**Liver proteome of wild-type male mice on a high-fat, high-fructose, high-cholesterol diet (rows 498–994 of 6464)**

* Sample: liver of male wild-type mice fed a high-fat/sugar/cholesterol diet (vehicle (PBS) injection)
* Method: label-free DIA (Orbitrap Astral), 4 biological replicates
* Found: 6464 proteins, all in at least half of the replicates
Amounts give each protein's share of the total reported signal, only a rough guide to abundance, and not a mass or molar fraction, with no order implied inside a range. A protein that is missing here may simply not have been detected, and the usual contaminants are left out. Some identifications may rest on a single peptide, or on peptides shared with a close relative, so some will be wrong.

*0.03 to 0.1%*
* Abat [P61922]
* Acad11 [Q80XL6]
* Acly [Q91V92]
* Acot13 [Q9CQR4]
* Actn4 [P57780]
* Akr1d1 [Q8VCX1]
* Alad [P10518]
* Apoa2 [P09813]
* Arhgdia [Q99PT1]
* Atp1b1 [P14094]
* Bsg [P18572]
* Cct4 [P80315]
* Chchd3 [Q9CRB9]
* Cmpk1 [Q9DBP5]
* Cndp2 [Q9D1A2]
* Csad [Q9DBE0]
* Cyp2c50 [Q91X77]
* Dnajc24 [Q91ZF0]
* Esam [Q925F2]
* Fabp2 [P55050]
* Fdx1 [P46656]
* Fgb [Q8K0E8]
* Fxyd1 [Q9Z239]
* Gc [P21614]
* Gnb2 [P62880]
* Gpt2 [Q8BGT5]
* H1-0 [P10922]
* H2az1/H2az2 [P0C0S6]
* Hagh [Q99KB8]
* Hsd17b8 [P50171]
* Hsd3b3 [P26150]
* Hsd3b5 [Q61694]
* Iah1 [Q9DB29]
* Isoc2a [P85094]
* Lasp1 [Q61792]
* Lmna [P48678]
* Lypla1 [P97823]
* Mmut [P16332]
* Mtch2 [Q791V5]
* Ndufb11 [O09111]
* Ndufv2 [Q9D6J6]
* Pipox [Q9D826]
* Pnpo [Q91XF0]
* Pon1 [P52430]
* Prdx4 [O08807]
* Ptges3 [Q9R0Q7]
* Rab7a [P51150]
* Rpl13a [P19253]
* Rpl18 [P35980]
* Rpl19 [P84099]
* Rpl3 [P27659]
* Rpl30 [P62889]
* Rpl34 [Q9D1R9]
* Rps26 [P62855]
* Slc25a10 [Q9QZD8]
* Slc2a2 [P14246]
* St13 [Q99L47]
* Tmem205 [Q91XE8]
* Tpp1 [O89023]
* Ttc38 [A3KMP2]
* Ywhag [P61982]

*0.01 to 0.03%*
* A1cf [Q5YD48]
* Aadat [Q9WVM8]
* Aars1 [Q8BGQ7]
* Abcb11 [Q9QY30]
* Acad8 [Q9D7B6]
* Acadsb [Q9DBL1]
* Acbd5 [Q5XG73]
* Acot1 [O55137]
* Acp1 [Q9D358]
* Acsm3 [Q3UNX5]
* Acsm5 [Q8BGA8]
* Actr2 [P61161]
* Actr3 [Q99JY9]
* Acy3 [Q91XE4]
* Adhfe1 [Q8R0N6]
* Adi1 [Q99JT9]
* Agl [F8VPN4]
* Ahsg [P29699]
* Akr1c13 [Q8VC28]
* Akr1c19 [G3X9Y6]
* Aldh5a1 [Q8BWF0]
* Anxa2 [P07356]
* Anxa4 [P97429]
* Anxa7 [Q07076]
* Ap1b1 [O35643]
* Ap2b1 [Q9DBG3]
* Ap2m1 [P84091]
* Apeh [Q8R146]
* Apob [E9Q414]
* Apoc1 [P34928]
* Apoo [Q9DCZ4]
* Aqp1 [Q02013]
* Arcn1 [Q5XJY5]
* Arf3/Arf1 [P61205]
* Arf4 [P61750]
* Arhgef6 [Q8K4I3]
* Arl8b [Q9CQW2]
* Arpc3 [Q9JM76]
* Arpc4 [P59999]
* Arpc5 [Q9CPW4]
* Asgr1 [P34927]
* Atic [Q9CWJ9]
* Atp2a2 [O55143]
* Atp5mj [P56379]
* Atp6v0d1 [P51863]
* B2m [P01887]
* Baat [Q91X34]
* Bbox1 [Q924Y0]
* Bcap31 [Q61335]
* Bckdhb [Q6P3A8]
* Bpnt1 [Q9Z0S1]
* C1qbp [O35658]
* C3 [P01027]
* Ca1 [P13634]
* Ca5a [P23589]
* Cald1 [E9QA16]
* Cand1 [Q6ZQ38]
* Cap1 [P40124]
* Caprin1 [Q60865]
* Capza1 [P47753]
* Cbr3 [Q8K354]
* Cbr4 [Q91VT4]
* Cct2 [P80314]
* Cct3 [P80318]
* Cct5 [P80316]
* Cct6a [P80317]
* Cct7 [P80313]
* Cct8 [P42932]
* Cdc42 [P60766]
* Cdv3 [Q4VAA2]
* Ces1b [D3Z5G7]
* Ces2e [Q8BK48]
* Chchd2 [Q9D1L0]
* Clta [O08585]
* Clybl [Q8R4N0]
* Cmbl [Q8R1G2]
* Cnpy2 [Q9QXT0]
* Coasy [Q9DBL7]
* Col15a1 [O35206]
* Col1a2 [Q01149]
* Col6a1 [Q04857]
* Col6a3 [A0A087WS16]
* Copa [Q8CIE6]
* Copb1 [Q9JIF7]
* Copb2 [O55029]
* Coq8a [Q60936]
* Coq9 [Q8K1Z0]
* Cotl1 [Q9CQI6]
* Cox7c [P17665]
* Cpox [P36552]
* Cpt1a [P97742]
* Crot [Q9DC50]
* Cstb [Q62426]
* Ctnna1 [P26231]
* Cyb5b [Q9CQX2]
* Cyp2a5 [P20852]
* Cyp2c23 [E9Q5K4]
* Cyp2c37 [P56654]
* Cyp2c70 [Q91W64]
* Cyp2d22 [Q9JKY7]
* Cyp3a13 [Q64464]
* Cyp4a10 [O88833]
* Cyp4a12a [Q91WL5]
* Cyp4v2 [Q9DBW0]
* Dag1 [Q62165]
* Dars1 [Q922B2]
* Dcxr [Q91X52]
* Ddah1 [Q9CWS0]
* Ddi2 [A2ADY9]
* Ddx17 [Q501J6]
* Ddx3x [Q62167]
* Ddx5 [Q61656]
* Dhdh [Q9DBB8]
* Dhfr [P00375]
* Dhx9 [O70133]
* Dlat [Q8BMF4]
* Dnaja1 [P63037]
* Dnajb11 [Q99KV1]
* Dnpep [Q9Z2W0]
* Dpp4 [P28843]
* Dpyd [Q8CHR6]
* Dynll2 [Q9D0M5]
* Ebp [P70245]
* Echdc3 [Q9D7J9]
* Edem3 [Q2HXL6]
* Egfr [Q01279]
* Ehd1 [Q9WVK4]
* Ehd4 [Q9EQP2]
* Eif2s1 [Q6ZWX6]
* Eif2s3y [Q9Z0N2]
* Eif3c [Q8R1B4]
* Eif3g [Q9Z1D1]
* Eif3j1 [Q3UGC7]
* Eif4a2 [P10630]
* Eif4a3 [Q91VC3]
* Eif4b [Q8BGD9]
* Eif4g1 [Q6NZJ6]
* Eif4h [Q9WUK2]
* Eml2 [Q7TNG5]
* Endog [O08600]
* Entpd5 [Q9WUZ9]
* Eprs1 [Q8CGC7]
* Erh [P84089]
* Erp29 [P57759]
* Erp44 [Q9D1Q6]
* Faah [O08914]
* Fahd1 [Q8R0F8]
* Fam136a [Q9CR98]
* Farsb [Q9WUA2]
* Fau [P62862]
* Fech [P22315]
* Fgg [Q8VCM7]
* Fkbp1a [P26883]
* Fkbp2 [P45878]
* Fkbp4 [P30416]
* Flna [Q8BTM8]
* Flnb [Q80X90]
* Fn1 [P11276]
* Fth1 [P09528]
* Fus [P56959]
* Gaa [P70699]
* Galk1 [Q9R0N0]
* Gamt [O35969]
* Gapdhrt [S4R1W1]
* Gbe1 [Q9D6Y9]
* Gckr [Q91X44]
* Gclc [P97494]
* Gclm [O09172]
* Gk [Q64516]
* Gldc [Q91W43]
* Glod4 [Q9CPV4]
* Glrx [Q9QUH0]
* Glrx3 [Q9CQM9]
* Glrx5 [Q80Y14]
* Gls2 [Q571F8]
* Glyctk [Q8QZY2]
* Gm4846 [B2RWH8]
* Gm4952 [Q5FW57]
* Gpd2 [Q64521]
* Grn [P28798]
* Grpel1 [Q99LP6]
* Gss [P51855]
* Gsta4 [P24472]
* Gstt3 [Q99L20]
* Gys2 [Q8VCB3]
* H1-2 [P15864]
* H2-K1 [P01901]
* H2-Q4 [Q8HWB2]
* H6pd [Q8CFX1]
* Hao1 [Q9WU19]
* Hebp1 [Q9R257]
* Hibch [Q8QZS1]
* Hnrnpa3 [Q8BG05]
* Hnrnpd [Q60668]
* Hnrnpf [Q9Z2X1]
* Hnrnpl [Q8R081]
* Hnrnpm [Q9D0E1]
* Hnrnpr [Q8VHM5]
* Hp [Q61646]
* Hsd17b11 [Q9EQ06]
* Hsd17b12 [O70503]
* Hsd17b2 [P51658]
* Hsdl2 [Q2TPA8]
* Hspa1b [P17879]
* Hspa4 [Q61316]
* Idh3a [Q9D6R2]
* Igha [A0A0A6YXW6]
* Ighg2b [P01867]
* Igkc [P01837]
* Iigp1 [Q9QZ85]
* Iigp1c [Q3UED7]
* Immt [Q8CAQ8]
* Iqgap2 [Q3UQ44]
* Isoc1 [Q91V64]
* Jup [Q02257]
* Kng1 [O08677]
* Kpnb1 [P70168]
* Kyat1 [Q8BTY1]
* Kyat3 [Q71RI9]
* Kynu [Q9CXF0]
* Letm1 [Q9Z2I0]
* Lgals1 [P16045]
* Lman2 [Q9DBH5]
* Lmnb1 [P14733]
* Lonp1 [Q8CGK3]
* Lrpprc [Q6PB66]
* Lta4h [P24527]
* Lum [P51885]
* Macroh2a1 [Q9QZQ8]
* Manf [Q9CXI5]
* Mavs [Q8VCF0]
* Mccc1 [Q99MR8]
* Mccc2 [Q3ULD5]
* Me1 [P06801]
* Mecr [Q9DCS3]
* Mix23 [Q8R3Q6]
* Morc4 [Q8BMD7]
* Mpc1 [P63030]
* Mpst [Q99J99]
* Mrpl12 [Q9DB15]
* Mtarc1 [Q9CW42]
* Mtpn [P62774]
* Mup13 [L7N222]
* Mvp [Q9EQK5]
* Myh10 [Q61879]
* Myh11 [O08638]
* Myl12b [Q3THE2]
* Naca [P70670]
* Nadk2 [Q8C5H8]
* Naprt [Q8CC86]
* Nat8f1 [Q9JIZ0]
* Nat8f2 [Q8CHQ9]
* Naxe [Q8K4Z3]
* Ndufa10 [Q99LC3]
* Ndufa13 [Q9ERS2]
* Ndufa2 [Q9CQ75]
* Ndufa5 [Q9CPP6]
* Ndufa6 [Q9CQZ5]
* Ndufa7 [Q9Z1P6]
* Ndufa8 [Q9DCJ5]
* Ndufab1 [Q9CR21]
* Ndufb10 [Q9DCS9]
* Ndufb3 [Q9CQZ6]
* Ndufb4 [Q9CQC7]
* Ndufb5 [Q9CQH3]
* Ndufb7 [Q9CR61]
* Ndufb8 [Q9D6J5]
* Ndufb9 [Q9CQJ8]
* Ndufc2 [Q9CQ54]
* Ndufs2 [Q91WD5]
* Ndufs3 [Q9DCT2]
* Ndufs4 [Q9CXZ1]
* Ndufs5 [Q99LY9]
* Ndufs6 [P52503]
* Ndufv1 [Q91YT0]
* Nit1 [Q8VDK1]
* Nme1 [P15532]
* Nono [Q99K48]
* Npm1 [Q61937]
* Nqo2 [Q9JI75]
* Nucb1 [Q02819]
* Numa1 [E9Q7G0]
* Ogdh [Q60597]
* Ola1 [Q9CZ30]
* Oplah [Q8K010]
* Pa2g4 [P50580]
* Pabpc4 [Q6PHQ9]
* Papss2 [O88428]
* Pcyt2 [Q922E4]
* Pdha1 [P35486]
* Pdhb [Q9D051]
* Pdia5 [Q921X9]
* Pdzk1 [Q9JIL4]
* Pgd [Q9DCD0]
* Phyh [O35386]
* Plg [P20918]
* Plin2 [P43883]
* Plpbp [Q9Z2Y8]
* Pls3 [Q99K51]
* Pmm2 [Q9Z2M7]
* Pmpcb [Q9CXT8]
* Pnp [P23492]
* Ppa2 [Q91VM9]
* Ppid [Q9CR16]
* Ppp2r1a [Q76MZ3]
* Ppt1 [O88531]
* Preb [Q9WUQ2]
* Prelp [Q9JK53]
* Prodh [Q9WU79]
* Psma3 [O70435]
* Psma4 [Q9R1P0]
* Psma5 [Q9Z2U1]
* Psma6 [Q9QUM9]
* Psmb1 [O09061]
* Psmb2 [Q9R1P3]
* Psmb4 [P99026]
* Psmb6 [Q60692]
* Psmb7 [P70195]
* Psmc1 [P62192]
* Psmc2 [P46471]
* Psmc3 [O88685]
* Psmc5 [P62196]
* Psmc6 [P62334]
* Psmd1 [Q3TXS7]
* Psmd11 [Q8BG32]
* Psmd13 [Q9WVJ2]
* Psmd2 [Q8VDM4]
* Psmd4 [O35226]
* Psme2 [P97372]
* Ptbp3 [Q8BHD7]
* Pter [Q60866]
* Ptgr2 [Q8VDQ1]
* Ptgr3 [Q8BGC4]
* Rab11b [P46638]
* Rab18 [P35293]
* Rab1a [P62821]
* Rad23b [P54728]
* Rap1a [P62835]
* Rhoa [Q9QUI0]
* Rmdn3 [Q3UJU9]
* Rpl10 [Q6ZWV3]
* Rpl15 [Q9CZM2]
* Rpl18a [P62717]
* Rpl21 [O09167]
* Rpl28 [P41105]
* Rpl29 [P47915]
* Rpl35 [Q6ZWV7]
* Rpl35a [O55142]
* Rpl36 [P47964]
* Rpl36a [P83882]
* Rpl38 [Q9JJI8]
* Rpl39 [P62892]
* Rplp1 [P47955]
* Rps10 [P63325]
* Rps15 [P62843]
* Rps17 [P63276]
* Rps29 [P62274]
* Rps4x [P62702]
* Rps7 [P62082]
* S100a13 [P97352]
* Sar1b [Q9CQC9]
* Scarb2 [O35114]
* Sec14l4 [Q8R0F9]
* Sec23a [Q01405]
* Sec31a [Q3UPL0]
* Sec61b [Q9CQS8]
* Serbp1 [Q9CY58]
* Serpina1a/Serpina1c [P07758]
* Serpina1b [P22599]
* Serpina1e [Q00898]
* Serpinc1 [P32261]
* Set [Q9EQU5]
* Sfpq [Q8VIJ6]
* Shpk [Q9D5J6]
* Shroom2 [A2ALU4]
* Slc10a1 [O08705]
* Slc25a1 [Q8JZU2]
* Slc25a11 [Q9CR62]
* Slc25a15 [Q9WVD5]
* Slc25a22 [Q9D6M3]
* Slco1b2 [Q9JJL3]
* Snu13 [Q9D0T1]
* Sptan1 [P16546]
* Sqor [Q9R112]
* Srsf2 [Q62093]
* Srsf3 [P84104]
* Srsf4 [Q8VE97]
* Srsf7 [Q8BL97]
* Ssr1 [Q9CY50]
* Ssr4 [Q62186]
* Stbd1 [Q8C7E7]
* Stip1 [Q60864]
* Sult1a1 [P52840]
* Sult1d1 [Q3UZZ6]
* Tagln2 [Q9WVA4]
* Tars1 [Q9D0R2]
* Tcp1 [P11983]
* Tecr [Q9CY27]
* Tfg [Q9Z1A1]
* Timm8a1 [Q9WVA2]
* Tln1 [P26039]
* Tmed10 [Q9D1D4]
* Tmed9 [Q99KF1]
* Tmsb4x [P20065]
* Tomm70 [Q9CZW5]
* Tpm4 [Q6IRU2]
* Tpp2 [Q64514]
* Tpt1 [P63028]
* Ttpa [Q8BWP5]
* Tubb5 [P99024]
* Txndc17 [Q9CQM5]
* Txndc5 [Q91W90]
* Txnl1 [Q8CDN6]
* Txnrd1 [Q9JMH6]
* U2surp [Q6NV83]
* Ube2n [P61089]
* Ube2v1 [Q9CZY3]
* Ugt1a1 [Q63886]
* Ugt2b34 [Q8K154]
* Ugt3a2 [Q8JZZ0]
* Unc13a [Q4KUS2]
* Uqcr10 [Q8R1I1]
* Urad [Q283N4]
* Uso1 [Q9Z1Z0]
* Vapa [Q9WV55]
* Vapb [Q9QY76]
* Vars1 [Q9Z1Q9]
* Vcl [Q64727]
* Vdac3 [Q60931]
* Vkorc1 [Q9CRC0]
* Vwa8 [Q8CC88]
* Wdr1 [O88342]
* Xdh [Q00519]
* Xylb [Q3TNA1]
* Ybx1 [P62960]
* Ywhaq [P68254]